Protein Flattop (Cfap126) in Mus musculus

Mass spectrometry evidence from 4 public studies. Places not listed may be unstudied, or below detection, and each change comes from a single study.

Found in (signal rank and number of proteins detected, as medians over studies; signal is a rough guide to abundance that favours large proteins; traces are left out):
- sperm | no. 1600 of 4600 (2 studies, 1000 to 2200)
- testis | no. 4200 of 8400 (1 study)

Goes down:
- sperm from the cauda epididymis of 8-week-old male mice; Tmem232 knockout vs wild type: 2.7-fold (n=3)